== Mus musculus Pdia3 (Protein disulfide-isomerase A3) (entries 1 to 227 of 682) ==

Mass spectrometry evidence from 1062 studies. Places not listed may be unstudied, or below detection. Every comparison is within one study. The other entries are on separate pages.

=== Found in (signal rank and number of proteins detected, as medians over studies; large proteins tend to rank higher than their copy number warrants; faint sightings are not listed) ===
* sublingual gland  rank 2 of 3900 (1 study)
* MutuDC cells  rank 7 of 6400 (1 study)
* lymph node fibroblastic reticular cells  rank 5 of 2800 (1 study)
* pancreatic beta cells  rank 6 of 2700 (2 studies, 3 to 8)
* MIN6 cells  rank 11 of 5600 (2 studies, 10 to 12)
* E0771 cells  rank 12 of 6000 (1 study)
* pancreatic islets  rank 12 of 5500 (7 studies, 3 to 26)
* intestinal epithelial cells  rank 14 of 7300 (1 study)
* Y1 cells  rank 11 of 3400 (1 study)
* colon epithelium (Mus musculus with Citrobacter rodentium)  rank 16 of 6300 (1 study)
* hepatoma cells  rank 19 of 8600 (1 study)
* seminal vesicle  rank 5 of 560 (1 study)
* spermatocytes  rank 18 of 7000 (1 study)
* colon epithelial cells  rank 15 of 4700 (5 studies, 4 to 49)
* liver endothelial cells  rank 14 of 4100 (1 study)
* pericytes  rank 16 of 5000 (1 study)
* bone marrow-derived dendritic cells (Mus musculus with Murine coronavirus)  rank 12 of 2600 (1 study)
* cardiac endothelial cells  rank 11 of 2100 (1 study)
* round spermatids  rank 19 of 6100 (2 studies, 10 to 28)
* renal proximal tubule cells  rank 11 of 2000 (1 study)
* large intestine  rank 21 of 7300 (1 study)
* spermatogonia  rank 19 of 5900 (2 studies, 15 to 23)
* late 1-cell embryo  rank 18 of 5200 (2 studies, 10 to 27)
* lung fibroblasts  rank 22 of 7100 (1 study)
* blood progenitor cells  rank 24 of 8300 (1 study)
* MEF cells  rank 19 of 5100 (1 study)
* Paneth cells  rank 18 of 4600 (1 study)
* Paneth cells (Mus musculus with Salmonella enterica)  rank 18 of 4600 (1 study)
* full-grown oocytes  rank 16 of 3200 (2 studies, 10 to 21)
* testis  rank 19 of 4800 (10 studies, middle half 13 to 26)
* MII oocytes  rank 17 of 3800 (4 studies, 11 to 70)
* liver sinusoidal endothelial cells  rank 23 of 6500 (1 study)
* podocytes  rank 22 of 5500 (2 studies, 12 to 31)
* IMG microglial cells  rank 26 of 7700 (2 studies, 18 to 35)
* cardiac outflow tract  rank 24 of 6200 (1 study)
* peritoneal exudate cells  rank 21 of 4700 (1 study)
* late 2-cell embryo  rank 22 of 5200 (2 studies, 16 to 29)
* GT1-7 cells  rank 19 of 3700 (1 study)
* fibroblasts  rank 25 of 6400 (2 studies, 23 to 27)
* kidney medullary cells  rank 22 of 4200 (1 study)
* immortalized macrophages  rank 20 of 3400 (2 studies, 16 to 24)
* bEnd.3 cells  rank 25 of 5300 (2 studies, 21 to 29)
* germinal vesicle oocytes  rank 21 of 3800 (2 studies, 19 to 23)
* fetal liver HSPCs  rank 21 of 3800 (1 study)
* CLU177 cells  rank 22 of 4100 (1 study)
* colon absorptive progenitor cells  rank 14 of 1600 (1 study)
* Hoxb8 progenitor cells  rank 24 of 4800 (1 study)
* KP-1 cells  rank 21 of 3600 (1 study)
* proximal colon  rank 27 of 5900 (1 study)
* macrophages  rank 26 of 5500 (2 studies, 20 to 32)
* MH22a cells  rank 28 of 6300 (1 study)
* small intestine epithelium  rank 23 of 4200 (2 studies, 19 to 27)
* skin fibroblasts  rank 26 of 5400 (1 study)
* colon secretory progenitor cells  rank 12 of 1100 (1 study)
* mIMCD-3 cells  rank 26 of 5100 (2 studies, 24 to 27)
* pulmonary artery smooth muscle cells  rank 17 of 2200 (1 study)
* colon enterocytes  rank 14 of 1500 (1 study)
* Renca cells  rank 11 of 920 (1 study)
* lineage-negative bone marrow cells  rank 24 of 4000 (1 study)
* ovary  rank 32 of 6900 (2 studies, 27 to 36)
* tenocytes  rank 30 of 6200 (1 study)
* somites  rank 33 of 7500 (1 study)
* abscess interface (Mus musculus with Staphylococcus aureus)  rank 18 of 2200 (1 study)
* mini-oocytes  rank 30 of 6000 (1 study)
* anterior presomitic mesoderm  rank 34 of 7500 (1 study)
* mast cells  rank 32 of 6600 (1 study)
* posterior presomitic mesoderm  rank 34 of 7400 (1 study)
* type II pneumocytes  rank 16 of 1600 (1 study)
* splenic red pulp macrophages  rank 32 of 6400 (1 study)
* oocytes  rank 18 of 2000 (9 studies, middle half 14 to 42)
* Neuro-2a cells  rank 30 of 5200 (4 studies, 17 to 44)
* intestine  rank 32 of 6000 (4 studies, 26 to 160)
* cytotoxic T cells  rank 34 of 6600 (5 studies, 28 to 37)
* peritoneal mast cells  rank 29 of 4700 (1 study)
* RAW264.7 cells (Mus musculus with Streptococcus suis)  rank 23 of 2800 (1 study)
* activated splenocytes  rank 31 of 5000 (1 study)
* peritoneal macrophages  rank 36 of 6800 (1 study)
* bone marrow inflammatory monocytes  rank 36 of 6700 (1 study)
* cancer-associated fibroblasts  rank 33 of 5500 (1 study)
* Th17 cells  rank 30 of 4600 (2 studies, 18 to 43)
* thymus  rank 40 of 7800 (3 studies, 39 to 95)
* cortical cultures (Mus musculus with Human alphaherpesvirus 1)  rank 29 of 4100 (1 study)
* 1-cell embryo  rank 20 of 2000 (2 studies, 17 to 24)
* LM3 cells  rank 35 of 5800 (1 study)
* cultured microglia  rank 39 of 7000 (1 study)
* N9 microglia  rank 37 of 6300 (1 study)
* glomeruli  rank 46 of 9700 (1 study)
* natural killer cells  rank 32 of 4600 (2 studies, 29 to 34)
* prostate  rank 26 of 3100 (2 studies, 16 to 36)
* bone marrow monocytes  rank 30 of 4100 (1 study)
* embryo  rank 34 of 5400 (2 studies, 13 to 56)
* glomerular endothelial cells  rank 30 of 4000 (1 study)
* γδT17 cells  rank 37 of 6100 (1 study)
* blood basophils  rank 29 of 3700 (1 study)
* activated B cells  rank 43 of 7800 (2 studies, 31 to 55)
* intestinal organoids  rank 33 of 4600 (3 studies, 27 to 78)
* embryo head  rank 42 of 7400 (1 study)
* ileum (Mus musculus with Schistosoma mansoni)  rank 16 of 1100 (1 study)
* alveolar macrophages  rank 31 of 4000 (1 study)
* dorsal root ganglion  rank 44 of 7900 (3 studies, 28 to 57)
* lacrimal gland  rank 19 of 1500 (1 study)
* small intestine  rank 36 of 5200 (3 studies, 14 to 100)
* calvarial osteoblasts  rank 35 of 4800 (1 study)
* LLC cells  rank 38 of 5500 (1 study)
* NIH-3T3 cells  rank 34 of 4100 (10 studies, middle half 28 to 49)
* colon crypt stem cells  rank 21 of 1600 (1 study)
* Hoxb8-FL cells  rank 27 of 2600 (1 study)
* spinal cord neural stem cells  rank 39 of 5400 (1 study)
* RAW264.7 cells  rank 33 of 3800 (6 studies, 7 to 87)
* MPC3 cells  rank 27 of 2500 (1 study)
* lymph node T cells  rank 45 of 7000 (1 study)
* forebrain excitatory neurons  rank 37 of 4700 (1 study)
* B16 cells  rank 41 of 5600 (1 study)
* reprogrammed hepatocytes  rank 34 of 3800 (1 study)
* cortical thymic epithelial cells  rank 30 of 2900 (1 study)
* kidney abscess (Mus musculus with Staphylococcus aureus)  rank 26 of 2100 (1 study)
* preosteoclasts  rank 43 of 5600 (1 study)
* lung tumor-derived cells  rank 25 of 1800 (1 study)
* colon  rank 34 of 3300 (12 studies, middle half 31 to 36)
* colonic mucus  rank 23 of 1500 (1 study)
* metaphase II oocytes  rank 24 of 1600 (1 study)
* distal colon  rank 46 of 6000 (1 study)
* cortical astrocytes  rank 37 of 3900 (2 studies, 32 to 42)
* AML cells  rank 45 of 5600 (1 study)
* jejunum  rank 40 of 4500 (4 studies, 18 to 100)
* embryonic fibroblasts  rank 42 of 4800 (26 studies, middle half 23 to 62)
* BV-2 cells  rank 47 of 6000 (5 studies, 19 to 99)
* Ba/F3 cells  rank 43 of 4900 (3 studies, 40 to 75)
* head  rank 47 of 5800 (1 study)
* T cells  rank 44 of 5100 (4 studies, 22 to 70)
* pancreatic cancer cells  rank 53 of 7100 (1 study)
* osteoclasts  rank 37 of 3400 (1 study)
* NCU10K cells  rank 38 of 3600 (1 study)
* alveolar type 2 cells  rank 39 of 3700 (1 study)
* stomach  rank 56 of 7700 (3 studies, 55 to 110)
* Purkinje cells  rank 33 of 2600 (1 study)
* cecum  rank 42 of 4200 (1 study)
* brain endothelial cells  rank 36 of 3100 (7 studies, 5 to 50)
* granulosa cells  rank 37 of 3200 (1 study)
* spleen  rank 51 of 6100 (13 studies, middle half 27 to 62)
* bone marrow-derived dendritic cells  rank 36 of 2900 (2 studies, 9 to 62)
* subcutaneous white adipose tissue  rank 52 of 6100 (3 studies, 48 to 140)
* retinal progenitor cells  rank 46 of 4700 (1 study)
* spinal cord stem cell cultures  rank 47 of 4900 (1 study)
* dorsal root ganglion macrophages  rank 29 of 1900 (1 study)
* microglia  rank 50 of 5600 (10 studies, middle half 37 to 57)
* liver-recruited macrophages  rank 47 of 4600 (1 study)
* neocortex  rank 50 of 5100 (1 study)
* gonadal white adipocytes  rank 61 of 7600 (1 study)
* lung tumor  rank 50 of 5000 (2 studies, 47 to 52)
* pelvis  rank 55 of 6100 (1 study)
* submandibular gland  rank 44 of 3900 (1 study)
* 2-cell embryo  rank 30 of 1800 (2 studies, 29 to 32)
* KPK cells  rank 43 of 3700 (1 study)
* kidney glomerulus  rank 67 of 8800 (1 study)
* visceral adipose tissue  rank 57 of 6300 (2 studies, 21 to 93)
* cultured hippocampal neurons  rank 48 of 4400 (1 study)
* gonadal adipose tissue  rank 58 of 6400 (1 study)
* forearm bone  rank 58 of 6400 (1 study)
* tail tendon  rank 36 of 2300 (1 study)
* colon (Mus musculus with Citrobacter rodentium)  rank 52 of 4700 (1 study)
* spleen B cells  rank 58 of 5900 (2 studies, 47 to 70)
* BMA3.1A7 cells  rank 57 of 5500 (1 study)
* cortical projection neurons  rank 29 of 1400 (1 study)
* CD4+ T cells  rank 60 of 6100 (9 studies, middle half 37 to 86)
* bone marrow-derived macrophages  rank 46 of 3600 (13 studies, middle half 27 to 78)
* inhibitory forebrain neurons  rank 48 of 3800 (1 study)
* pancreatic epithelial cells  rank 58 of 5400 (1 study)
* LSK hematopoietic stem and progenitor cells  rank 31 of 1500 (1 study)
* Hoxb8-derived macrophages  rank 58 of 5100 (2 studies, 44 to 72)
* CD8+ T cells  rank 67 of 6500 (15 studies, middle half 43 to 86)
* monocytic MDSCs  rank 36 of 1900 (1 study)
* cortical GFP-negative cells  rank 53 of 3900 (2 studies, 42 to 64)
* 4-cell embryo  rank 35 of 1700 (4 studies, 20 to 50)
* EpH4 cells  rank 36 of 1800 (1 study)
* B cells  rank 66 of 6000 (3 studies, 25 to 120)
* C2C12 cells  rank 67 of 6100 (2 studies, 59 to 75)
* lung adenocarcinoma cells  rank 64 of 5500 (1 study)
* hepatocytes  rank 54 of 3900 (5 studies, 3 to 130)
* epididymal white adipose tissue  rank 60 of 4800 (5 studies, 40 to 170)
* colon tuft cells  rank 25 of 830 (1 study)
* neural stem cells  rank 52 of 3600 (4 studies, 17 to 87)
* naive CD8+ T cells  rank 60 of 4700 (2 studies, 55 to 65)
* activated CD4+ T cells  rank 60 of 4600 (2 studies, 45 to 74)
* induced regulatory T cells  rank 54 of 3800 (1 study)
* mesangial cells  rank 52 of 3500 (1 study)
* sperm  rank 58 of 4200 (3 studies, 14 to 100)
* trachea  rank 32 of 1300 (1 study)
* forepaw  rank 53 of 3500 (1 study)
* primary myoblasts  rank 64 of 5000 (2 studies, 25 to 100)
* cortico-hippocampal neurons  rank 56 of 3800 (1 study)
* lung neutrophils  rank 58 of 4000 (2 studies, 57 to 58)
* T-cell blasts  rank 59 of 4100 (1 study)
* leukemia stem cells  rank 72 of 6100 (2 studies, 55 to 88)
* kidney (Mus musculus with Mouse kidney parvovirus)  rank 42 of 2100 (1 study)
* lung  rank 66 of 5000 (22 studies, middle half 38 to 87)
* lung endothelial cells  rank 28 of 900 (1 study)
* hematopoietic stem cells  rank 37 of 1500 (3 studies, 14 to 46)
* lens  rank 53 of 3100 (2 studies, 50 to 56)
* dendritic cells  rank 23 of 560 (1 study)
* splenic CD4+ T cells  rank 41 of 1700 (1 study)
* ileum  rank 40 of 1600 (3 studies, 15 to 42)
* small cell lung cancer cells  rank 77 of 5700 (1 study)
* primary hepatocytes  rank 72 of 4900 (2 studies, 3 to 140)
* iKras PDAC cells  rank 74 of 5100 (1 study)
* ML-1 cells  rank 88 of 7000 (1 study)
* NSC-34 cells  rank 84 of 6300 (1 study)
* muscle satellite cells  rank 55 of 2700 (1 study)
* intestinal dendritic cells  rank 26 of 580 (1 study)
* immortalized bone marrow-derived macrophages  rank 73 of 4400 (5 studies, 19 to 180)
* bone marrow pro/pre-B cells  rank 71 of 4200 (1 study)
* spleen T cells  rank 64 of 3300 (1 study)
* gastruloids  rank 79 of 5000 (1 study)
* pancreatic ductal adenocarcinoma xenograft (Homo sapiens with Mus musculus)  rank 59 of 2800 (1 study)
* cochlea  rank 40 of 1300 (1 study)
* Hoxb8-derived neutrophils  rank 70 of 3900 (1 study)
* kidney tubules  rank 88 of 6100 (2 studies, 76 to 100)
* forebrain  rank 78 of 4700 (2 studies, 35 to 120)
* naive CD4+ T cells  rank 68 of 3500 (4 studies, 43 to 95)
* subcutaneous adipose tissue  rank 92 of 6200 (2 studies, 67 to 120)
* pancreatic cancer organoids  rank 83 of 5100 (1 study)
* C2C12 myotubes  rank 72 of 3700 (4 studies, 54 to 260)
* bone marrow neutrophils  rank 72 of 3700 (4 studies, 26 to 97)
* CT26 cells  rank 55 of 2100 (1 study)
* B16-F10 cells  rank 100 of 7400 (1 study)
* circle of Willis  rank 76 of 4000 (1 study)
* hepatocellular carcinoma tumor  rank 40 of 1100 (1 study)